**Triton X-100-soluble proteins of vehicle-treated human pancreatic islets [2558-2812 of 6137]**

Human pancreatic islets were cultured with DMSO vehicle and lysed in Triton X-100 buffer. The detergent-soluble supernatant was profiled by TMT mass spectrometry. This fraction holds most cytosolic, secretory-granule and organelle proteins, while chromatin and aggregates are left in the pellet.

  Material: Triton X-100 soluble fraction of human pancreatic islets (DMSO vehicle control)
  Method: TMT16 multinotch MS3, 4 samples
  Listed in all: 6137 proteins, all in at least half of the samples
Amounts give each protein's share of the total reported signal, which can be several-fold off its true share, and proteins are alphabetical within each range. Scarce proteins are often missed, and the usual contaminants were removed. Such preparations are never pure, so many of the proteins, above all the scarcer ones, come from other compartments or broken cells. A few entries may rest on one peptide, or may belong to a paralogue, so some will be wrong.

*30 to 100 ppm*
{"gene_name": "AARSD1", "name": "Alanyl-tRNA editing protein Aarsd1", "annotated_in": "cytoplasm"}
{"gene_name": "ABI2", "name": "Abl interactor 2", "annotated_in": "cytoplasm and nucleus"}
{"gene_name": "ACTL6A", "name": "Actin-like protein 6A", "annotated_in": "nucleus"}
{"gene_name": "ADD1", "name": "Alpha-adducin", "annotated_in": "cytoplasm and cytoskeleton"}
{"gene_name": "ADPRS", "name": "ADP-ribosylhydrolase ARH3", "annotated_in": "nucleus and cytoplasm"}
{"gene_name": "AKAP13", "name": "A-kinase anchor protein 13", "annotated_in": "cytoplasm and cytosol"}
{"gene_name": "AKT3", "name": "RAC-gamma serine/threonine-protein kinase", "annotated_in": "nucleus and cytoplasm"}
{"gene_name": "AMPD3", "name": "AMP deaminase 3", "annotated_in": ""}
{"gene_name": "ANKFY1", "name": "Rabankyrin-5", "annotated_in": "cytoplasm and endosome membrane"}
{"gene_name": "ANKMY2", "name": "Ankyrin repeat and MYND domain-containing protein 2", "annotated_in": "cell projection and cilium"}
{"gene_name": "APPL2", "name": "DCC-interacting protein 13-beta", "annotated_in": "early endosome membrane and nucleus"}
{"gene_name": "ARHGAP17", "name": "Rho GTPase-activating protein 17", "annotated_in": "membrane and cytoplasm"}
{"gene_name": "ARHGEF7", "name": "Rho guanine nucleotide exchange factor 7", "annotated_in": "cell junction and focal adhesion"}
{"gene_name": "ARL2", "name": "ADP-ribosylation factor-like protein 2", "annotated_in": "mitochondrion and cytoplasm"}
{"gene_name": "ARMCX1", "name": "Armadillo repeat-containing X-linked protein 1", "annotated_in": "mitochondrion"}
{"gene_name": "ARVCF", "name": "Splicing regulator ARVCF", "annotated_in": "cell junction and adherens junction"}
{"gene_name": "ATPAF2", "name": "ATP synthase mitochondrial F1 complex assembly factor 2", "annotated_in": "mitochondrion"}
{"gene_name": "BIN1", "name": "Myc box-dependent-interacting protein 1", "annotated_in": "nucleus and cytoplasm"}
{"gene_name": "BNIP1", "name": "Vesicle transport protein SEC20", "annotated_in": "endoplasmic reticulum and mitochondrion"}
{"gene_name": "BZW2", "name": "eIF5-mimic protein 1", "annotated_in": "cytoplasm"}
{"gene_name": "C17orf75", "name": "Protein Njmu-R1", "annotated_in": "Golgi and cytoplasmic vesicle"}
{"gene_name": "C18orf32", "name": "UPF0729 protein C18orf32", "annotated_in": "endoplasmic reticulum and lipid droplet"}
{"gene_name": "C1GALT1C1", "name": "C1GALT1-specific chaperone 1", "annotated_in": "membrane"}
{"gene_name": "CALB1", "name": "Calbindin", "annotated_in": ""}
{"gene_name": "CARM1", "name": "Histone-arginine methyltransferase CARM1", "annotated_in": "nucleus and cytoplasm"}
{"gene_name": "CASP7", "name": "Caspase-7", "annotated_in": "cytoplasm and cytosol"}
{"gene_name": "CCAR1", "name": "Cell division cycle and apoptosis regulator protein 1", "annotated_in": "cytoplasm and perinuclear region"}
{"gene_name": "CD46", "name": "Membrane cofactor protein", "annotated_in": "cytoplasmic vesicle and secretory vesicle"}
{"gene_name": "CELF1", "name": "CUGBP Elav-like family member 1", "annotated_in": "nucleus and cytoplasm"}
{"gene_name": "CELF3", "name": "CUGBP Elav-like family member 3", "annotated_in": "nucleus and cytoplasm"}
{"gene_name": "CFB", "name": "Complement factor B", "annotated_in": "secreted and cell surface"}
{"gene_name": "CLNS1A", "name": "Methylosome subunit pICln", "annotated_in": "cytoplasm and cytosol"}
{"gene_name": "CLPX", "name": "ATP-dependent clpX-like chaperone, mitochondrial", "annotated_in": "mitochondrion"}
{"gene_name": "CNN3", "name": "Calponin-3", "annotated_in": ""}
{"gene_name": "COG2", "name": "Conserved oligomeric Golgi complex subunit 2", "annotated_in": "Golgi"}
{"gene_name": "COG8", "name": "Conserved oligomeric Golgi complex subunit 8", "annotated_in": "Golgi"}
{"gene_name": "COX14", "name": "Cytochrome c oxidase assembly protein COX14", "annotated_in": "mitochondrion"}
{"gene_name": "CUL4A", "name": "Cullin-4A", "annotated_in": ""}
{"gene_name": "CWC15", "name": "Spliceosome-associated protein CWC15 homolog", "annotated_in": "nucleus"}
{"gene_name": "DAZAP1", "name": "DAZ-associated protein 1", "annotated_in": "cytoplasm and nucleus"}
{"gene_name": "DCUN1D1", "name": "DCN1-like protein 1", "annotated_in": "nucleus and cytoplasm"}
{"gene_name": "DES", "name": "Desmin", "annotated_in": "cytoplasm and myofibril"}
{"gene_name": "DIS3L2", "name": "DIS3-like exonuclease 2", "annotated_in": "cytoplasm and p-body"}
{"gene_name": "DNAJA3", "name": "DnaJ homolog subfamily A member 3, mitochondrial", "annotated_in": "mitochondrion and cytoplasm"}
{"gene_name": "DNAJB6", "name": "DnaJ homolog subfamily B member 6", "annotated_in": "cytoplasm and perinuclear region"}
{"gene_name": "DNAJC11", "name": "DnaJ homolog subfamily C member 11", "annotated_in": "mitochondrion"}
{"gene_name": "DNAJC5", "name": "DnaJ homolog subfamily C member 5", "annotated_in": "cytoplasm and cytosol"}
{"gene_name": "DPM3", "name": "Dolichol-phosphate mannosyltransferase subunit 3", "annotated_in": "endoplasmic reticulum"}
{"gene_name": "DPP9", "name": "Dipeptidyl peptidase 9", "annotated_in": "cytoplasm and cytosol"}
{"gene_name": "DTL", "name": "Denticleless protein homolog", "annotated_in": "nucleus and cytoplasm"}
{"gene_name": "DUSP23", "name": "Dual specificity protein phosphatase 23", "annotated_in": "cytoplasm and cytosol"}
{"gene_name": "EBAG9", "name": "Receptor-binding cancer antigen expressed on SiSo cells", "annotated_in": "Golgi"}
{"gene_name": "EFL1", "name": "Elongation factor-like GTPase 1", "annotated_in": ""}
{"gene_name": "EIF2B4", "name": "Translation initiation factor eIF2B subunit delta", "annotated_in": "cytoplasm and cytosol"}
{"gene_name": "ELMOD2", "name": "ELMO domain-containing protein 2", "annotated_in": ""}
{"gene_name": "EMC4", "name": "ER membrane protein complex subunit 4", "annotated_in": "endoplasmic reticulum"}
{"gene_name": "ENDOD1", "name": "Endonuclease domain-containing 1 protein", "annotated_in": "secreted"}
{"gene_name": "EPB41", "name": "Protein 4.1", "annotated_in": "cytoplasm and cytoskeleton"}
{"gene_name": "ERC1", "name": "ELKS/Rab6-interacting/CAST family member 1", "annotated_in": "cytoplasm and cytoskeleton"}
{"gene_name": "ERGIC2", "name": "Endoplasmic reticulum-Golgi intermediate compartment protein 2", "annotated_in": "endoplasmic reticulum and Golgi"}
{"gene_name": "ERGIC3", "name": "Endoplasmic reticulum-Golgi intermediate compartment protein 3", "annotated_in": "endoplasmic reticulum and Golgi"}
{"gene_name": "ERICH5", "name": "Glutamate-rich protein 5", "annotated_in": ""}
{"gene_name": "EXOC7", "name": "Exocyst complex component 7", "annotated_in": "cytoplasm and cytosol"}
{"gene_name": "EXOC8", "name": "Exocyst complex component 8", "annotated_in": "cytoplasm and perinuclear region"}
{"gene_name": "F13A1", "name": "Coagulation factor XIII A chain", "annotated_in": "cytoplasm and secreted"}
{"gene_name": "FAM107B", "name": "Protein FAM107B", "annotated_in": ""}
{"gene_name": "FAM50A", "name": "Protein FAM50A", "annotated_in": "nucleus"}
{"gene_name": "FAM91A1", "name": "Protein FAM91A1", "annotated_in": "Golgi and cytoplasmic vesicle"}
{"gene_name": "FAM98A", "name": "Protein FAM98A", "annotated_in": ""}
{"gene_name": "FBLN7", "name": "Fibulin-7", "annotated_in": "secreted and extracellular space"}
{"gene_name": "FKBP15", "name": "FK506-binding protein 15", "annotated_in": "cytoplasm and cell projection"}
{"gene_name": "FLAD1", "name": "FAD synthase", "annotated_in": "mitochondrion and cytoplasm"}
{"gene_name": "FLYWCH2", "name": "FLYWCH family member 2", "annotated_in": ""}
{"gene_name": "FMC1", "name": "Protein FMC1 homolog", "annotated_in": "mitochondrion"}
{"gene_name": "FNTA", "name": "Protein farnesyltransferase/geranylgeranyltransferase type-1 subunit alpha", "annotated_in": ""}
{"gene_name": "FYCO1", "name": "FYVE and coiled-coil domain-containing protein 1", "annotated_in": "cytoplasmic vesicle and autophagosome"}
{"gene_name": "GAK", "name": "Cyclin-G-associated kinase", "annotated_in": "cytoplasm and perinuclear region"}
{"gene_name": "GALE", "name": "UDP-glucose 4-epimerase", "annotated_in": ""}
{"gene_name": "GCA", "name": "Grancalcin", "annotated_in": "cytoplasm and cytoplasmic granule membrane"}
{"gene_name": "GCSH", "name": "Glycine cleavage system H protein, mitochondrial", "annotated_in": "mitochondrion"}
{"gene_name": "GET4", "name": "Golgi to ER traffic protein 4 homolog", "annotated_in": "cytoplasm and cytosol"}
{"gene_name": "GGT5", "name": "Glutathione hydrolase 5 proenzyme", "annotated_in": "membrane"}
{"gene_name": "GIGYF2", "name": "GRB10-interacting GYF protein 2", "annotated_in": ""}
{"gene_name": "GIT1", "name": "ARF GTPase-activating protein GIT1", "annotated_in": "cytoplasm and synapse"}
{"gene_name": "GLT8D1", "name": "Glycosyltransferase 8 domain-containing protein 1", "annotated_in": "membrane"}
{"gene_name": "GNAI1", "name": "Guanine nucleotide-binding protein G(i) subunit alpha-1", "annotated_in": "nucleus and cytoplasm"}
{"gene_name": "GNAQ", "name": "Guanine nucleotide-binding protein G(q) subunit alpha", "annotated_in": "cell membrane and Golgi"}
{"gene_name": "GNPDA2", "name": "Glucosamine-6-phosphate deaminase 2", "annotated_in": "cytoplasm"}
{"gene_name": "GOPC", "name": "Golgi-associated PDZ and coiled-coil motif-containing protein", "annotated_in": "cytoplasm and Golgi"}
{"gene_name": "GPHN", "name": "Gephyrin", "annotated_in": "postsynaptic cell membrane and cell membrane"}
{"gene_name": "GSK3B", "name": "Glycogen synthase kinase-3 beta", "annotated_in": "cytoplasm and nucleus"}
{"gene_name": "GUCY1A1", "name": "Guanylate cyclase soluble subunit alpha-1", "annotated_in": "cytoplasm"}
{"gene_name": "HNMT", "name": "Histamine N-methyltransferase", "annotated_in": "cytoplasm"}
{"gene_name": "HNRNPUL2", "name": "Heterogeneous nuclear ribonucleoprotein U-like protein 2", "annotated_in": "nucleus"}
{"gene_name": "HOPX", "name": "Homeodomain-only protein", "annotated_in": "nucleus and cytoplasm"}
{"gene_name": "INA", "name": "Alpha-internexin", "annotated_in": ""}
{"gene_name": "IRGQ", "name": "Immunity-related GTPase family Q protein", "annotated_in": "lysosome and cytoplasmic vesicle"}
{"gene_name": "KIF3A", "name": "Kinesin-like protein KIF3A", "annotated_in": "cytoplasm and cytoskeleton"}
{"gene_name": "KPNA1", "name": "Importin subunit alpha-5", "annotated_in": "cytoplasm and nucleus"}
{"gene_name": "LAS1L", "name": "Ribosomal biogenesis protein LAS1L", "annotated_in": "nucleus and nucleolus"}
{"gene_name": "LEMD2", "name": "LEM domain-containing protein 2", "annotated_in": "nucleus and cytoplasm"}
{"gene_name": "LNPK", "name": "Endoplasmic reticulum junction formation protein lunapark", "annotated_in": "endoplasmic reticulum"}
{"gene_name": "LSAMP", "name": "Limbic system-associated membrane protein", "annotated_in": "cell membrane"}
{"gene_name": "LSM3", "name": "U6 snRNA-associated Sm-like protein LSm3", "annotated_in": "nucleus"}
{"gene_name": "LSM4", "name": "U6 snRNA-associated Sm-like protein LSm4", "annotated_in": "nucleus"}
{"gene_name": "LUC7L3", "name": "Luc7-like protein 3", "annotated_in": "nucleus"}
{"gene_name": "LYRM7", "name": "Complex III assembly factor LYRM7", "annotated_in": "mitochondrion"}
{"gene_name": "MAGOHB", "name": "Protein mago nashi homolog 2", "annotated_in": "nucleus"}
{"gene_name": "MAN1A2", "name": "Mannosyl-oligosaccharide 1,2-alpha-mannosidase IB", "annotated_in": "Golgi"}
{"gene_name": "MAPK14", "name": "Mitogen-activated protein kinase 14", "annotated_in": "cytoplasm and nucleus"}
{"gene_name": "MAPK1IP1L", "name": "MAPK-interacting and spindle-stabilizing protein-like", "annotated_in": ""}
{"gene_name": "MCM6", "name": "DNA replication licensing factor MCM6", "annotated_in": "nucleus and chromosome"}
{"gene_name": "MCU", "name": "Calcium uniporter protein, mitochondrial", "annotated_in": "mitochondrion"}
{"gene_name": "MCUR1", "name": "Mitochondrial calcium uniporter regulator 1", "annotated_in": "mitochondrion"}
{"gene_name": "METAP1", "name": "Methionine aminopeptidase 1", "annotated_in": "cytoplasm"}
{"gene_name": "MFN2", "name": "Mitofusin-2", "annotated_in": "mitochondrion"}
{"gene_name": "MICU1", "name": "Calcium uptake protein 1, mitochondrial", "annotated_in": "mitochondrion"}
{"gene_name": "MINDY1", "name": "Ubiquitin carboxyl-terminal hydrolase MINDY-1", "annotated_in": ""}
{"gene_name": "MIX23", "name": "Protein MIX23", "annotated_in": ""}
{"gene_name": "MRPL16", "name": "Large ribosomal subunit protein uL16m", "annotated_in": "mitochondrion"}
{"gene_name": "MRPL23", "name": "Large ribosomal subunit protein uL23m", "annotated_in": "mitochondrion"}
{"gene_name": "MRPL28", "name": "Large ribosomal subunit protein bL28m", "annotated_in": "mitochondrion"}
{"gene_name": "MRPL38", "name": "Large ribosomal subunit protein mL38", "annotated_in": "mitochondrion"}
{"gene_name": "MRPL4", "name": "Large ribosomal subunit protein uL4m", "annotated_in": "mitochondrion"}
{"gene_name": "MRPL49", "name": "Large ribosomal subunit protein mL49", "annotated_in": "mitochondrion"}
{"gene_name": "MRPS15", "name": "Small ribosomal subunit protein uS15m", "annotated_in": "mitochondrion"}
{"gene_name": "MRPS23", "name": "Small ribosomal subunit protein mS23", "annotated_in": "mitochondrion"}
{"gene_name": "MRPS27", "name": "Small ribosomal subunit protein mS27", "annotated_in": "cytoplasm and mitochondrion"}
{"gene_name": "MRPS30", "name": "Large ribosomal subunit protein mL65", "annotated_in": "mitochondrion"}
{"gene_name": "MRPS31", "name": "Small ribosomal subunit protein mS31", "annotated_in": "mitochondrion"}
{"gene_name": "MRPS34", "name": "Small ribosomal subunit protein mS34", "annotated_in": "mitochondrion"}
{"gene_name": "MRPS5", "name": "Small ribosomal subunit protein uS5m", "annotated_in": "mitochondrion"}
{"gene_name": "MSH6", "name": "DNA mismatch repair protein Msh6", "annotated_in": "nucleus and chromosome"}
{"gene_name": "MTA2", "name": "Metastasis-associated protein MTA2", "annotated_in": "nucleus"}
{"gene_name": "MTFR1L", "name": "Mitochondrial fission regulator 1-like", "annotated_in": "mitochondrion"}
{"gene_name": "MTX2", "name": "Metaxin-2", "annotated_in": "mitochondrion"}
{"gene_name": "MVD", "name": "Diphosphomevalonate decarboxylase", "annotated_in": "cytoplasm"}
{"gene_name": "MYEF2", "name": "Myelin expression factor 2", "annotated_in": "nucleus"}
{"gene_name": "NAA50", "name": "N-alpha-acetyltransferase 50", "annotated_in": "cytoplasm and nucleus"}
{"gene_name": "NAPRT", "name": "Nicotinate phosphoribosyltransferase", "annotated_in": "cytoplasm and cytosol"}
{"gene_name": "NARS2", "name": "Asparaginyl-tRNA synthetase", "annotated_in": "mitochondrion"}
{"gene_name": "NCBP2", "name": "Nuclear cap-binding protein subunit 2", "annotated_in": "nucleus and cytoplasm"}
{"gene_name": "NCSTN", "name": "Nicastrin", "annotated_in": "membrane and cytoplasmic vesicle membrane"}
{"gene_name": "NDUFB1", "name": "NADH dehydrogenase [ubiquinone] 1 beta subcomplex subunit 1", "annotated_in": "mitochondrion"}
{"gene_name": "NDUFB8", "name": "NADH dehydrogenase [ubiquinone] 1 beta subcomplex subunit 8, mitochondrial", "annotated_in": "mitochondrion"}
{"gene_name": "NFASC", "name": "Neurofascin", "annotated_in": "cell membrane and cell junction"}
{"gene_name": "NFS1", "name": "Cysteine desulfurase", "annotated_in": "mitochondrion and cytoplasm"}
{"gene_name": "NMD3", "name": "60S ribosomal export protein NMD3", "annotated_in": "cytoplasm and nucleus"}
{"gene_name": "NRBP1", "name": "Nuclear receptor-binding protein", "annotated_in": "cytoplasm and cell cortex"}
{"gene_name": "NSUN4", "name": "5-cytosine rRNA methyltransferase NSUN4", "annotated_in": "mitochondrion"}
{"gene_name": "NUDT3", "name": "Diphosphoinositol polyphosphate phosphohydrolase 1", "annotated_in": "cytoplasm and nucleus"}
{"gene_name": "OAS3", "name": "2'-5'-oligoadenylate synthase 3", "annotated_in": "cytoplasm and nucleus"}
{"gene_name": "OGDHL", "name": "2-oxoglutarate dehydrogenase-like, mitochondrial", "annotated_in": "mitochondrion"}
{"gene_name": "OMA1", "name": "Metalloendopeptidase OMA1, mitochondrial", "annotated_in": "mitochondrion"}
{"gene_name": "OSBPL8", "name": "Oxysterol-binding protein-related protein 8", "annotated_in": "endoplasmic reticulum and nucleus"}
{"gene_name": "P4HA1", "name": "Prolyl 4-hydroxylase subunit alpha-1", "annotated_in": "endoplasmic reticulum"}
{"gene_name": "PABPN1", "name": "Polyadenylate-binding protein 2", "annotated_in": "nucleus and cytoplasm"}
{"gene_name": "PAIP2", "name": "Polyadenylate-binding protein-interacting protein 2", "annotated_in": "cytoplasm"}
{"gene_name": "PAK3", "name": "Serine/threonine-protein kinase PAK 3", "annotated_in": "cytoplasm"}
{"gene_name": "PALM2AKAP2", "name": "PALM2-AKAP2 fusion protein", "annotated_in": "apical cell membrane"}
{"gene_name": "PBLD", "name": "Phenazine biosynthesis-like domain-containing protein", "annotated_in": ""}
{"gene_name": "PCYT1A", "name": "Choline-phosphate cytidylyltransferase A", "annotated_in": "cytoplasm and cytosol"}
{"gene_name": "PCYT2", "name": "Ethanolamine-phosphate cytidylyltransferase", "annotated_in": ""}
{"gene_name": "PDX1", "name": "Pancreas/duodenum homeobox protein 1", "annotated_in": "nucleus and cytoplasm"}
{"gene_name": "PFAS", "name": "Phosphoribosylformylglycinamidine synthase", "annotated_in": "cytoplasm"}
{"gene_name": "PICALM", "name": "Phosphatidylinositol-binding clathrin assembly protein", "annotated_in": "cell membrane and membrane"}
{"gene_name": "PITHD1", "name": "PITH domain-containing protein 1", "annotated_in": "cytoplasm"}
{"gene_name": "PKIB", "name": "cAMP-dependent protein kinase inhibitor beta", "annotated_in": ""}
{"gene_name": "PKP2", "name": "Plakophilin-2", "annotated_in": "nucleus and cell junction"}
{"gene_name": "PLCB4", "name": "1-phosphatidylinositol 4,5-bisphosphate phosphodiesterase beta-4", "annotated_in": "cell membrane"}
{"gene_name": "PM20D2", "name": "Xaa-Arg dipeptidase", "annotated_in": ""}
{"gene_name": "PON2", "name": "Serum paraoxonase/arylesterase 2", "annotated_in": "membrane"}
{"gene_name": "PON3", "name": "Serum paraoxonase/lactonase 3", "annotated_in": "secreted and extracellular space"}
{"gene_name": "PPP1CA", "name": "Serine/threonine-protein phosphatase PP1-alpha catalytic subunit", "annotated_in": "cytoplasm and nucleus"}
{"gene_name": "PPP1R12C", "name": "Protein phosphatase 1 regulatory subunit 12C", "annotated_in": "cytoplasm and cytoskeleton"}
{"gene_name": "PPP2R5D", "name": "Serine/threonine-protein phosphatase 2A 56 kDa regulatory subunit delta isoform", "annotated_in": "cytoplasm and nucleus"}
{"gene_name": "PRKCD", "name": "Protein kinase C delta type", "annotated_in": "cytoplasm and perinuclear region"}
{"gene_name": "PRPSAP1", "name": "Phosphoribosyl pyrophosphate synthase-associated protein 1", "annotated_in": ""}
{"gene_name": "PRUNE2", "name": "Protein prune homolog 2", "annotated_in": "cytoplasm"}
{"gene_name": "PXN", "name": "Paxillin", "annotated_in": "cytoplasm and cytoskeleton"}
{"gene_name": "QSOX1", "name": "Sulfhydryl oxidase 1", "annotated_in": "Golgi and secreted"}
{"gene_name": "RAB6D", "name": "Ras-related protein Rab-6D", "annotated_in": ""}
{"gene_name": "RAB8B", "name": "Ras-related protein Rab-8B", "annotated_in": "cell membrane and cytoplasmic vesicle"}
{"gene_name": "RABGAP1", "name": "Rab GTPase-activating protein 1", "annotated_in": "cytoplasm and cytosol"}
{"gene_name": "RALB", "name": "Ras-related protein Ral-B", "annotated_in": "cell membrane and midbody"}
{"gene_name": "RALY", "name": "RNA-binding protein Raly", "annotated_in": "nucleus"}
{"gene_name": "RASA4", "name": "Ras GTPase-activating protein 4", "annotated_in": "cytoplasm and cytosol"}
{"gene_name": "RBX1", "name": "E3 ubiquitin-protein ligase RBX1", "annotated_in": "cytoplasm and nucleus"}
{"gene_name": "RIGI", "name": "Antiviral innate immune response receptor RIG-I", "annotated_in": "cytoplasm and cell projection"}
{"gene_name": "RRAS", "name": "Ras-related protein R-Ras", "annotated_in": "cell membrane"}
{"gene_name": "S100A16", "name": "Protein S100-A16", "annotated_in": "nucleus and nucleolus"}
{"gene_name": "SARAF", "name": "Store-operated calcium entry-associated regulatory factor", "annotated_in": "endoplasmic reticulum"}
{"gene_name": "SARM1", "name": "NAD(+) hydrolase SARM1", "annotated_in": "cytoplasm and cell projection"}
{"gene_name": "SCPEP1", "name": "Retinoid-inducible serine carboxypeptidase", "annotated_in": "secreted"}
{"gene_name": "SDR39U1", "name": "Epimerase family protein SDR39U1", "annotated_in": ""}
{"gene_name": "SEC24B", "name": "Protein transport protein Sec24B", "annotated_in": "cytoplasmic vesicle and copii-coated vesicle membrane"}
{"gene_name": "SEPTIN10", "name": "Septin-10", "annotated_in": "cytoplasm and cytoskeleton"}
{"gene_name": "SEPTIN8", "name": "Septin-8", "annotated_in": "cytoplasm and cytoskeleton"}
{"gene_name": "SERF2", "name": "Small EDRK-rich factor 2", "annotated_in": ""}
{"gene_name": "SF3A2", "name": "Splicing factor 3A subunit 2", "annotated_in": "nucleus"}
{"gene_name": "SF3A3", "name": "Splicing factor 3A subunit 3", "annotated_in": "nucleus"}
{"gene_name": "SF3B5", "name": "Splicing factor 3B subunit 5", "annotated_in": "nucleus"}
{"gene_name": "SF3B6", "name": "Splicing factor 3B subunit 6", "annotated_in": "nucleus"}
{"gene_name": "SGSM1", "name": "Small G protein signaling modulator 1", "annotated_in": "Golgi and cytoplasmic vesicle membrane"}
{"gene_name": "SGSM3", "name": "Small G protein signaling modulator 3", "annotated_in": "cytoplasm"}
{"gene_name": "SHPK", "name": "Sedoheptulokinase", "annotated_in": "cytoplasm"}
{"gene_name": "SLC33A1", "name": "Acetyl-coenzyme A transporter 1", "annotated_in": "endoplasmic reticulum"}
{"gene_name": "SLC4A10", "name": "Sodium-driven chloride bicarbonate exchanger", "annotated_in": "basolateral cell membrane and apical cell membrane"}
{"gene_name": "SMAP2", "name": "Stromal membrane-associated protein 2", "annotated_in": "cytoplasm"}
{"gene_name": "SMPDL3A", "name": "Cyclic GMP-AMP phosphodiesterase SMPDL3A", "annotated_in": "secreted"}
{"gene_name": "SNCB", "name": "Beta-synuclein", "annotated_in": "cytoplasm"}
{"gene_name": "SNX13", "name": "Sorting nexin-13", "annotated_in": "early endosome membrane"}
{"gene_name": "SORBS2", "name": "Sorbin and SH3 domain-containing protein 2", "annotated_in": "cytoplasm and perinuclear region"}
{"gene_name": "SORBS3", "name": "Vinexin", "annotated_in": "cell junction and cytoplasm"}
{"gene_name": "SQSTM1", "name": "Sequestosome-1", "annotated_in": "cytoplasmic vesicle and autophagosome"}
{"gene_name": "SRXN1", "name": "Sulfiredoxin-1", "annotated_in": "cytoplasm"}
{"gene_name": "STRN3", "name": "Striatin-3", "annotated_in": "cytoplasm and membrane"}
{"gene_name": "STX18", "name": "Syntaxin-18", "annotated_in": "endoplasmic reticulum and Golgi"}
{"gene_name": "STX4", "name": "Syntaxin-4", "annotated_in": "cell membrane and cell projection"}
{"gene_name": "SUMO1", "name": "Small ubiquitin-related modifier 1", "annotated_in": "nucleus and cytoplasm"}
{"gene_name": "SYT13", "name": "Synaptotagmin-13", "annotated_in": "membrane"}
{"gene_name": "TANGO2", "name": "Transport and Golgi organization protein 2 homolog", "annotated_in": "cytoplasm and mitochondrion"}
{"gene_name": "TBC1D23", "name": "TBC1 domain family member 23", "annotated_in": "Golgi and cytoplasmic vesicle"}
{"gene_name": "TBC1D9B", "name": "TBC1 domain family member 9B", "annotated_in": "membrane"}
{"gene_name": "TERF2IP", "name": "Telomeric repeat-binding factor 2-interacting protein 1", "annotated_in": "nucleus and cytoplasm"}
{"gene_name": "TJP1", "name": "Tight junction protein 1", "annotated_in": "cell membrane and cell junction"}
{"gene_name": "TJP2", "name": "Tight junction protein 2", "annotated_in": "cell junction and adherens junction"}
{"gene_name": "TMEM87A", "name": "Transmembrane protein 87A", "annotated_in": "cell membrane and Golgi"}
{"gene_name": "TMEM97", "name": "Sigma intracellular receptor 2", "annotated_in": "rough endoplasmic reticulum membrane and nucleus"}
{"gene_name": "TMLHE", "name": "Trimethyllysine dioxygenase, mitochondrial", "annotated_in": "mitochondrion"}
{"gene_name": "TNS1", "name": "Tensin-1", "annotated_in": "cell surface and cell junction"}
{"gene_name": "TP53RK", "name": "EKC/KEOPS complex subunit TP53RK", "annotated_in": "cytoplasm and nucleus"}
{"gene_name": "TRAF6", "name": "TNF receptor-associated factor 6", "annotated_in": "cytoplasm and cell cortex"}
{"gene_name": "TRIP11", "name": "Thyroid receptor-interacting protein 11", "annotated_in": "Golgi and cytoplasm"}
{"gene_name": "TRIR", "name": "Telomerase RNA component interacting RNase", "annotated_in": ""}
{"gene_name": "TRMT10C", "name": "tRNA methyltransferase 10 homolog C", "annotated_in": "mitochondrion"}
{"gene_name": "TTC21B", "name": "Tetratricopeptide repeat protein 21B", "annotated_in": "cytoplasm and cytoskeleton"}
{"gene_name": "UBE2R2", "name": "Ubiquitin-conjugating enzyme E2 R2", "annotated_in": ""}
{"gene_name": "UBE2Z", "name": "Ubiquitin-conjugating enzyme E2 Z", "annotated_in": "cytoplasm and nucleus"}
{"gene_name": "UBXN6", "name": "UBX domain-containing protein 6", "annotated_in": "cytoplasm and cytosol"}
{"gene_name": "UROD", "name": "Uroporphyrinogen decarboxylase", "annotated_in": "cytoplasm and cytosol"}
{"gene_name": "USE1", "name": "Vesicle transport protein USE1", "annotated_in": "endoplasmic reticulum"}
{"gene_name": "USP15", "name": "Ubiquitin carboxyl-terminal hydrolase 15", "annotated_in": "cytoplasm and nucleus"}
{"gene_name": "USP47", "name": "Ubiquitin carboxyl-terminal hydrolase 47", "annotated_in": "cytoplasm"}
{"gene_name": "VPS13A", "name": "Intermembrane lipid transfer protein VPS13A", "annotated_in": "mitochondrion and endoplasmic reticulum"}
{"gene_name": "VPS18", "name": "Vacuolar protein sorting-associated protein 18 homolog", "annotated_in": "late endosome membrane and lysosome"}
{"gene_name": "VTI1B", "name": "Vesicle transport through interaction with t-SNAREs homolog 1B", "annotated_in": "early endosome membrane and late endosome membrane"}
{"gene_name": "VWA1", "name": "von Willebrand factor A domain-containing protein 1", "annotated_in": "secreted and extracellular space"}
{"gene_name": "WDR44", "name": "WD repeat-containing protein 44", "annotated_in": "cytoplasm and cytosol"}
{"gene_name": "WDR77", "name": "Methylosome protein WDR77", "annotated_in": "nucleus and cytoplasm"}
{"gene_name": "WLS", "name": "Protein wntless homolog", "annotated_in": "Golgi and cytoplasmic vesicle membrane"}
{"gene_name": "YY1", "name": "Transcriptional repressor protein YY1", "annotated_in": "nucleus"}
{"gene_name": "ZC3H15", "name": "Zinc finger CCCH domain-containing protein 15", "annotated_in": "cytoplasm and nucleus"}
{"gene_name": "ZFYVE16", "name": "Zinc finger FYVE domain-containing protein 16", "annotated_in": "cytoplasm and early endosome membrane"}
{"gene_name": "ZW10", "name": "Centromere/kinetochore protein zw10 homolog", "annotated_in": "cytoplasm and endoplasmic reticulum"}